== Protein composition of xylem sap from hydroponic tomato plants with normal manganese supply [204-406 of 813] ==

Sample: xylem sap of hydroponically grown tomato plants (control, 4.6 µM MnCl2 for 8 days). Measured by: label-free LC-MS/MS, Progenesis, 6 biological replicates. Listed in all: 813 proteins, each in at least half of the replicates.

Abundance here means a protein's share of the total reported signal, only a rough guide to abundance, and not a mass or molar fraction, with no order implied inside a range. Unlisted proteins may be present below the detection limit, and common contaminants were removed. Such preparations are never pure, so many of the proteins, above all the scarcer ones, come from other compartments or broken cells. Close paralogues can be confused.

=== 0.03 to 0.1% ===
• N-carbamoylputrescine amidase (CPA)
• Lactoylglutathione lyase (GLX1)
• Pathogenesis-related protein 1 (AHRD V3.3 *** Q75QH2_CAPCH) (Solyc00g174340.2.1)
• calcium/calcium/calmodulin-dependent Serine/Threonine-kinase (AHRD V3.3 *** AT2G47010.2) (Solyc01g068130.3.1)
• Stem-specific TSJT1 (AHRD V3.3 *** A0A0B0MRD0_GOSAR) (Solyc01g079880.3.1)
• ribosomal protein S10p/S20e family protein (Solyc01g096580.3.1)
• Embryo-specific 3 (AHRD V3.3 *** Q2HUA9_MEDTR) (Solyc01g104015.1.1)
• Caffeoyl CoA O-methyltransferase (AHRD V3.3 *** A0A0S2UWA5_PETHY) (Solyc01g107910.3.1)
• meloidogyne-induced giant cell protein DB275 (Solyc01g109660.2.1)
• UDP-glucose 6-dehydrogenase family protein (AHRD V3.3 *** AT5G15490.1) (Solyc02g067080.3.1)
• Lipase, GDSL (AHRD V3.3 *** A0A103XTV4_CYNCS) (Solyc02g071700.3.1)
• LOW QUALITY:Ribulose bisphosphate carboxylase large chain (AHRD V3.3 *-* RBL_PERAE) (Solyc02g077860.1.1)
• Quinone reductase family protein (AHRD V3.3 *** AT4G27270.1) (Solyc02g079750.3.1)
• Phosphoserine aminotransferase (AHRD V3.3 *** K4BAF3_SOLLC) (Solyc02g082830.2.1)
• formate dehydrogenase (Solyc02g086880.3.1)
• Pathogenesis-related thaumatin family protein (AHRD V3.3 *** G7KK13_MEDTR) (Solyc02g087520.3.1)
• Subtilisin-like protease (AHRD V3.3 *** A9XG40_TOBAC) (Solyc03g044150.3.1)
• Subtilisin-like protease (AHRD V3.3 *-* A9XG40_TOBAC) (Solyc03g044155.1.1)
• Ribulose-phosphate 3-epimerase (AHRD V3.3 *** A0A072V1G6_MEDTR) (Solyc03g115820.3.1)
• MLP-like protein (AHRD V3.3 *** G8DRW0_GOSBA) (Solyc04g007790.3.1)
• Glyceraldehyde-3-phosphate dehydrogenase (AHRD V3.3 *** K4BP59_SOLLC) (Solyc04g009030.3.1)
• Oxidoreductase family protein (AHRD V3.3 *** AT4G09670.1) (Solyc04g072240.3.1)
• annexin p34 (Solyc04g073990.3.1)
• Solyc04g074510.3.1
• Ascorbate peroxidase (AHRD V3.3 *** W8E036_JATCU) (Solyc04g074640.3.1)
• Glucan endo-1,3-beta-glucosidase, putative (AHRD V3.3 *** B9R7T0_RICCO) (Solyc04g080260.3.1)
• Cinnamoyl-CoA reductase family protein (AHRD V3.3 *** B9GPN4_POPTR) (Solyc04g082780.3.1)
• Ribulose-phosphate 3-epimerase (AHRD V3.3 *** K4BWQ2_SOLLC) (Solyc05g007260.3.1)
• LERNALX L.esculentum ribonuclease lx (Solyc05g007940.3.1)
• Acetoacetyl-CoA thiolase (AHRD V3.3 *** F5CLC4_CATRO) (Solyc05g017760.3.1)
• Protein disulfide-isomerase (AHRD V3.3 *** A0A0V0IRM2_SOLCH) (Solyc06g060290.3.1)
• Patellin-like protein (AHRD V3.3 *** A0A072UTX7_MEDTR) (Solyc06g064940.3.1)
• 60S ribosomal protein L12 (AHRD V3.3 *** K7WTX4_SOLTU) (Solyc06g075180.1.1)
• Fasciclin-like arabinogalactan protein (AHRD V3.3 *** G7L2R9_MEDTR) (Solyc06g075220.1.1)
• Chitinase, putative (AHRD V3.3 *** B9SC02_RICCO) (Solyc07g005090.3.1)
• aldehyde dehydrogenase 11A3 (AHRD V3.3 *** AT2G24270.3) (Solyc07g005390.3.1)
• Heparanase-like protein 3 (AHRD V3.3 *** A0A0B2S006_GLYSO) (Solyc07g007550.3.1)
• Aldose 1-epimerase family protein (AHRD V3.3 *** G7IN18_MEDTR) (Solyc07g017900.3.1)
• Ectonucleotide pyrophosphatase/phosphodiesterase, putative (AHRD V3.3 *** B9RK58_RICCO) (Solyc07g037960.1.1)
• myosin heavy chain, embryonic smooth protein (AHRD V3.3 *** AT1G05320.9) (Solyc07g043320.3.1)
• Fasciclin-like arabinogalactan protein (AHRD V3.3 *** A0A072VC68_MEDTR) (Solyc07g053540.1.1)
• Porphobilinogen deaminase, putative (AHRD V3.3 *** B9S2Z0_RICCO) (Solyc07g066470.3.1)
• Subtilisin-like protease (AHRD V3.3 *** Q9LWA3_SOLLC) (Solyc08g007670.1.1)
• Early nodulin-like protein 1 (AHRD V3.3 *** A0A151U5D7_CAJCA) (Solyc08g066740.3.1)
• Glycosyl hydrolase family 5 protein (AHRD V3.3 *** D7KPG3_ARALL) (Solyc08g066810.3.1)
• polyphenol oxidase precursor (Solyc08g074682.1.1)
• P69C protein (Solyc08g079860.2.1)
• subtilisin (Solyc08g079870.3.1)
• Fasciclin-like arabinogalactan protein (AHRD V3.3 *** G7L2R9_MEDTR) (Solyc09g007660.1.1)
• HSC2-like (Solyc09g010630.3.1)
• CBS domain-containing protein (AHRD V3.3 *** A0T1V6_PLESU) (Solyc09g018750.3.1)
• Glutathione Reductase (AHRD V3.3 *** A0A089ZXK5_GENTR) (Solyc09g091840.3.1)
• nitrite reductase 2 (Solyc10g050890.2.1)
• LOW QUALITY:Leucine-rich repeat receptor-like protein kinase family protein (AHRD V3.3 *** A0A061DFG6_THECC) (Solyc10g052880.1.1)
• Peptidyl-prolyl cis-trans isomerase (AHRD V3.3 *** K4D184_SOLLC) (Solyc10g054910.1.1)
• LEQB L.esculentum TomQ'b beta(1,3)glucanase (Solyc10g079860.2.1)
• 2-Cys peroxiredoxin 1 (Solyc10g082030.2.1)
• chloroplast malate dehydrogenase (mdh) (Solyc11g007990.2.1)
• Methylenetetrahydrofolate reductase (AHRD V3.3 *** K4D5E7_SOLLC) (Solyc11g008870.2.1)
• heat shock protein 70 (AHRD V3.3 *** AT3G12580.1) (Solyc11g066060.2.1)
• Stress responsive A/B Barrel Domain-containing protein (AHRD V3.3 *** AT5G22580.1) (Solyc11g066950.2.1)
• Chaperonin 60 alpha subunit (AHRD V3.3 *** Q9ZTV1_CANLI) (Solyc11g069790.2.1)
• Gamma-glutamyltranspeptidase 1 (AHRD V3.3 *** A0A0B0NB37_GOSAR) (Solyc12g008640.2.1)
• Chaperonin (AHRD V3.3 *** Q69QD5_ORYSJ) (Solyc12g009250.2.1)
• Aldo/keto reductase (AHRD V3.3 *** A0A103Y0I1_CYNCS) (Solyc12g098150.2.1)
• 14-3-3 protein 9 (TFT9)

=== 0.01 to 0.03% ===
• 3-dehydroquinate synthase, chloroplastic (DHQS)
• Eukaryotic translation initiation factor 5A-3 (Q9AXQ4)
• Ribulose bisphosphate carboxylase small subunit, chloroplastic 1 (RBCS1)
• S-adenosylmethionine synthase 3 (SAM3)
• Eukaryotic translation initiation factor 6 (AHRD V3.3 *** M1C4H3_SOLTU) (Solyc00g007270.3.1)
• carboxyl-terminal peptidase (DUF239) (AHRD V3.3 *** AT2G44210.1) (Solyc01g005550.3.1)
• Subtilisin-like protease (AHRD V3.3 *** A0A0B2PIS0_GLYSO) (Solyc01g006660.2.1)
• Malonyl-CoA:Acyl carrier protein transacylase (AHRD V3.3 *** M9PMR7_LINUS) (Solyc01g006980.3.1)
• 2-Cys peroxiredoxin 2 (Solyc01g007740.3.1)
• ubiquitin-conjugating enzyme E2 variant 1D (Solyc01g007860.3.1)
• Beta-1,3-glucanase (AHRD V3.3 *** Q9SYX6_TOBAC) (Solyc01g008620.3.1)
• 60S ribosomal protein L30 (AHRD V3.3 *** RL30_LUPLU) (Solyc01g009100.3.1)
• Importin subunit alpha (AHRD V3.3 *** K4AWF0_SOLLC) (Solyc01g060470.3.1)
• Beta-hexosaminidase (AHRD V3.3 *** D3TI69_SOLLC) (Solyc01g081610.3.1)
• F1-ATP synthase delta subunit (AHRD V3.3 *** Q9SXX1_IPOBA) (Solyc01g087120.3.1)
• LOW QUALITY:Hydroxyproline-rich glycoprotein family protein, putative (AHRD V3.3 *-* A0A061G512_THECC) (Solyc01g090440.2.1)
• 5-enolpyruvylshikimate-3-phosphate synthase (Solyc01g091190.3.1)
• PITH domain-containing protein (AHRD V3.3 *** W9S6X8_9ROSA) (Solyc01g097450.3.1)
• Seryl-tRNA synthetase, putative (AHRD V3.3 *** B9RKX9_RICCO) (Solyc01g098880.3.1)
• deoxyuridine triphosphatase (Solyc01g100030.4.1)
• Disulfide-isomerase-like protein (AHRD V3.3 *** Q38JJ2_SOLTU) (Solyc01g100320.3.1)
• Polyadenylate-binding protein (AHRD V3.3 *** K4B303_SOLLC) (Solyc01g107870.3.1)
• Diaminopimelate decarboxylase family protein (AHRD V3.3 *** B9HRK5_POPTR) (Solyc01g109850.3.1)
• 26S proteasomal subunit RPT4a (Solyc01g109940.3.1)
• NADP dependent sorbitol 6-phosphate dehydrogenase family protein (AHRD V3.3 *** B9HRF0_POPTR) (Solyc01g110450.3.1)
• Solyc02g063070.3.1
• Mitochondrial outer membrane protein porin (AHRD V3.3 *** A0A1D1XW30_9ARAE) (Solyc02g067460.3.1)
• Glutathione S-transferase family protein (AHRD V3.3 *** AT4G19880.1) (Solyc02g068900.3.1)
• Exocyst complex component 8 (AHRD V3.3 *** A0A0B0NCJ4_GOSAR) (Solyc02g069080.3.1)
• Pyrophosphate--fructose 6-phosphate 1-phosphotransferase subunit beta (AHRD V3.3 *** PFPB_SOLTU) (Solyc02g081160.3.1)
• Class I glutamine amidotransferase-like superfamily protein (AHRD V3.3 *** AT3G02720.1) (Solyc02g081400.3.1)
• Proteasome subunit alpha type (AHRD V3.3 *** K4BA40_SOLLC) (Solyc02g081700.1.1)
• ethylene-responsive catalase (Solyc02g082760.3.1)
• Beta-1,3-glucanase (AHRD V3.3 *** Q9SYX6_TOBAC) (Solyc02g086700.3.1)
• Peroxidase (AHRD V3.3 *** K4BBM6_SOLLC) (Solyc02g087190.1.1)
• Blue copper protein, putative (AHRD V3.3 *** B9T3T7_RICCO) (Solyc02g088390.3.1)
• Thiamine pyrophosphate dependent pyruvate decarboxylase family protein (AHRD V3.3 *** AT5G17380.1) (Solyc02g091100.3.1)
• Serine carboxypeptidase S28 family protein (AHRD V3.3 *** AT4G36195.3) (Solyc03g033620.3.1)
• actin (Solyc03g078400.3.1)
• methionine sulfoxide reductase A4 (Solyc03g093690.3.1)
• Pyridoxamine 5-phosphate oxidase, putative (AHRD V3.3 *** B9RJT5_RICCO) (Solyc03g113780.3.1)
• 40S ribosomal protein S19-like (AHRD V3.3 *** Q2VCJ6_SOLTU) (Solyc03g115360.3.1)
• Hydroxycinnamoyl-CoA shikimate/quinate hydroxycinnamoyltransferase (AHRD V3.3 *** A4ZKI0_COFAR) (Solyc03g117600.3.1)
• ATP synthase subunit beta (AHRD V3.3 *** W8SRJ3_TOBAC) (Solyc04g007550.3.1)
• Pyruvate kinase (AHRD V3.3 *** K4BP30_SOLLC) (Solyc04g008740.3.1)
• villin 2 (AHRD V3.3 *** AT2G41740.2) (Solyc04g015830.3.1)
• V-type proton ATPase subunit G (AHRD V3.3 *** A0A0B2RXB3_GLYSO) (Solyc04g049330.3.1)
• PLAT domain-containing protein 1 (AHRD V3.3 *** PLAT1_ARATH) (Solyc04g054980.3.1)
• Blue copper protein, putative (AHRD V3.3 *** B9RJR1_RICCO) (Solyc04g074740.3.1)
• Golgi-body localization protein domain isoform 4 (AHRD V3.3 *** A0A061FEK5_THECC) (Solyc04g076540.3.1)
• Cysteine protease (AHRD V3.3 *** Q9ST61_SOLTU) (Solyc04g078540.3.1)
• 26S proteasome non-ATPase regulatory subunit, putative (AHRD V3.3 *** B9R7G0_RICCO) (Solyc04g079200.3.1)
• Phosphotransferase (AHRD V3.3 *** Q4PS96_SOLLC) (Solyc04g081400.3.1)
• beta-tubulin (Solyc04g081490.3.1)
• dehydrogenase AF209924 (Solyc05g006520.3.1)
• Dihydrolipoamide acetyltransferase component of pyruvate dehydrogenase complex (AHRD V3.3 *** K4BXC7_SOLLC) (Solyc05g009530.3.1)
• 6-phosphogluconate dehydrogenase, decarboxylating (AHRD V3.3 *** M1CCQ2_SOLTU) (Solyc05g010260.3.1)
• DUF538 family protein, putative (Protein of unknown function, DUF538) (AHRD V3.3 *** AT1G55265.1) (Solyc05g013240.3.1)
• phosphomannomutase (Solyc05g048760.3.1)
• Pathogenesis-related thaumatin family protein (AHRD V3.3 *** A0A072UY44_MEDTR) (Solyc05g053020.3.1)
• isopentenyl diphosphate isomerase (Solyc05g055760.3.1)
• Ascorbate peroxidase (AHRD V3.3 *** Q52QQ4_SOLLC) (Solyc06g005150.3.1)
• Glutaredoxin (AHRD V3.3 *** GLRX_SOLLC) (Solyc06g005260.3.1)
• 6-phosphogluconolactonase (AHRD V3.3 *** B6UAK0_MAIZE) (Solyc06g053200.3.1)
• stromal ascorbate peroxidase 7 (Solyc06g060260.3.1)
• 3-isopropylmalate dehydratase, putative (AHRD V3.3 *** B9SXE3_RICCO) (Solyc06g060790.1.1)
• Pyruvate dehydrogenase E1 component subunit beta (AHRD V3.3 *** B6T6H3_MAIZE) (Solyc06g072580.3.1)
• Peptidyl-prolyl cis-trans isomerase (AHRD V3.3 *** K4CA55_SOLLC) (Solyc06g076970.3.1)
• 26S protease regulatory subunit (AHRD V3.3 *** A0A199VGJ0_ANACO) (Solyc06g083620.3.1)
• Chitinase/lysozyme (AHRD V3.3 *** Q43591_TOBAC) (Solyc07g005100.3.1)
• Acetyltransferase component of pyruvate dehydrogenase complex (AHRD V3.3 *** K4CBF0_SOLLC) (Solyc07g006790.3.1)
• defensin-like protein (Solyc07g007760.3.1)
• Elongation factor 1-beta (AHRD V3.3 *** A0A072UHR3_MEDTR) (Solyc07g016150.3.1)
• Proteasome subunit beta type (AHRD V3.3 *** K4CCD7_SOLLC) (Solyc07g016200.3.1)
• Oxygen-evolving enhancer protein 1 (AHRD V3.3 *** A0A1D3L5W7_SOLLC) (Solyc07g032640.2.1)
• Photosystem II CP43 reaction center protein (AHRD V3.3 --* PSBC_SACOF) (Solyc07g041490.2.1)
• chaperonin 21 precursor (Solyc07g042250.3.1)
• Ketol-acid reductoisomerase (AHRD V3.3 *** K4CFM5_SOLLC) (Solyc07g053280.3.1)
• Aspartate aminotransferase (AHRD V3.3 *** K4CG60_SOLLC) (Solyc07g055210.3.1)
• Ubiquitin-conjugating enzyme family protein (AHRD V3.3 *** A9PA76_POPTR) (Solyc07g062570.3.1)
• Polyubiquitin (AHRD V3.3 *** UBI1P_NICSY) (Solyc07g064130.2.1)
• Pectinacetylesterase family protein (AHRD V3.3 *** G7L754_MEDTR) (Solyc08g005800.3.1)
• vacuolar proton ATPase subunit E (Solyc08g008210.3.1)
• photosystem I reaction center subunit (Solyc08g013670.3.1)
• Membrane steroid-binding protein (AHRD V3.3 *** G5DXK7_SILLA) (Solyc08g029160.1.1)
• glycine decarboxylase p-protein (Solyc08g065220.3.1)
• Cytochrome b-c1 complex subunit 7 (AHRD V3.3 *** QCR7_SOLTU) (Solyc08g067020.3.1)
• Non-specific lipid-transfer protein (AHRD V3.3 *** Q93YX9_DAVIN) (Solyc08g067510.1.1)
• Acyl-CoA-binding protein (AHRD V3.3 *** K7WVA0_SOLTU) (Solyc08g075690.3.1)
• Abscisic acid receptor PYL1 (AHRD V3.3 *** M1BH64_SOLTU) (Solyc08g076960.1.1)
• Monocopper oxidase-like protein SKU5 (AHRD V3.3 *** SKU5_ARATH) (Solyc08g079090.3.1)
• Heat shock protein STI (AHRD V3.3 *** W9R4M6_9ROSA) (Solyc08g079170.3.1)
• Ethylene-responsive proteinase inhibitor 1 (AHRD V3.3 *** IER1_SOLLC) (Solyc08g080630.3.1)
• glutathione peroxidase like encoding 1 (Solyc08g080940.3.1)
• Adenosine kinase, putative (AHRD V3.3 *** B9T0A9_RICCO) (Solyc09g007940.3.1)
• Arginine biosynthesis bifunctional protein ArgJ, chloroplastic (AHRD V3.3 *** K4CR69_SOLLC) (Solyc09g010420.3.1)
• aldo-keto reductase 4B-like (Solyc09g011240.3.1)
• Photosystem I reaction center subunit IV (AHRD V3.3 *** A0A0K9P6J8_ZOSMR) (Solyc09g063130.3.1)
• Alpha/beta-Hydrolases superfamily protein (AHRD V3.3 *** A0A061EKQ6_THECC) (Solyc09g075670.1.1)
• Stem-specific protein TSJT1 (AHRD V3.3 *** A0A0B0PHH6_GOSAR) (Solyc09g082780.3.1)
• GDP-mannose 3',5'-epimerase (AHRD V3.3 *** C6K2L0_SOLLC) (Solyc09g082990.3.1)
• Cyanate hydratase (AHRD V3.3 *** M1BFS5_SOLTU) (Solyc09g090430.3.1)
• Aldehyde dehydrogenase (AHRD V3.3 *** A0A0V0ICD2_SOLCH) (Solyc09g090700.1.1)
• Major allergen d 1 (AHRD V3.3 *** Q8L6K9_MALDO) (Solyc09g091000.3.1)
• Beta-galactosidase (AHRD V3.3 *** A0A0V0IVF7_SOLCH) (Solyc09g092170.2.1)
• S-adenosyl-l-homocysteine hydrolase (Solyc09g092380.3.1)
• Chitinase family protein (AHRD V3.3 *** AT1G05850.2) (Solyc09g098540.3.1)
• constitutive plastid-lipid associated protein (Solyc10g006290.3.1)
• V-type proton ATPase subunit B2 (Solyc10g055670.2.1)
• Chitinase (AHRD V3.3 *** B9VRK7_CAPAN) (Solyc10g055800.2.1)
• Ribosomal protein S5/S7 (AHRD V3.3 *** A0A103XH68_CYNCS) (Solyc10g078620.1.1)
• Enoyl reductase (AHRD V3.3 *** P93062_BRANA) (Solyc10g078740.2.1)
• Histidine triad nucleotide binding protein (AHRD V3.3 *** A0A0K9Q2X0_ZOSMR) (Solyc10g081310.2.1)
• Glutathione S-transferase family protein (AHRD V3.3 *** AT5G02790.1) (Solyc10g084400.2.1)
• Enolase (AHRD V3.3 *** AT2G36530.1) (Solyc10g085555.1.1)
• Peptidyl-prolyl cis-trans isomerase (AHRD V3.3 *** M1CSR8_SOLTU) (Solyc11g006070.2.1)
• ATP synthase subunit alpha (AHRD V3.3 *** Q5M9V4_TOBAC) (Solyc11g039980.2.1)
• Endo-1,4-beta-xylanase A (AHRD V3.3 *** W9QKK9_9ROSA) (Solyc11g040330.2.1)
• Purple acid phosphatase 29 (AHRD V3.3 *** A0A193CCQ7_9ERIC) (Solyc11g066290.2.1)
• Carboxypeptidase (AHRD V3.3 *** K4D9Q9_SOLLC) (Solyc11g066520.2.1)
• bi-functional orotate phosphoribosyltransferase/orotidine-5'-phosphate decarboxylase-like protein (Solyc11g068830.2.1)
• Proteasome subunit beta type (AHRD V3.3 *** K4DA71_SOLLC) (Solyc11g069150.2.1)
• Elongation factor 1-beta', putative (AHRD V3.3 *** Q6L4C2_SOLDE) (Solyc11g072190.2.1)
• Glucan endo-1,3-beta-glucosidase, putative (AHRD V3.3 *** B9RKF7_RICCO) (Solyc12g008580.2.1)
• Profilin (AHRD V3.3 *** A0A0V0HAW8_SOLCH) (Solyc12g008590.2.1)
• Mitochondrial-processing peptidase subunit alpha (AHRD V3.3 *** MPPA_SOLTU) (Solyc12g008630.2.1)
• RmlC-like jelly roll fold protein (AHRD V3.3 *** AT1G19130.1) (Solyc12g009180.2.1)
• Solyc12g013900.2.1
• Heat shock 70 kDa protein, putative (AHRD V3.3 *** B9SQC9_RICCO) (Solyc12g043120.2.1)
• Ovule receptor-like kinase 28 (AHRD V3.3 *** A4GWX5_SOLCH) (Solyc12g055720.2.1)
• vacuolar H+-ATPase A1 subunit isoform (Solyc12g055800.3.1)
• Soluble inorganic pyrophosphatase (AHRD V3.3 *** A0T3E7_SOLTU) (Solyc12g055830.2.1)
• 6-phosphogluconate dehydrogenase, decarboxylating (AHRD V3.3 *** K4DFU3_SOLLC) (Solyc12g056120.1.1)
• Glutathione S-transferase (AHRD V3.3 *** C7F8A3_ARAHY) (Solyc12g094430.1.1)
• Cysteine protease, putative (AHRD V3.3 *** B9R8S7_RICCO) (Solyc12g094700.2.1)
• Far upstream element-binding protein 2 (AHRD V3.3 *** W9R3G4_9ROSA) (Solyc12g095960.2.1)
• NADP-dependent alkenal double bond reductase (AHRD V3.3 *** A0A072TWU1_MEDTR) (Solyc12g096760.2.1)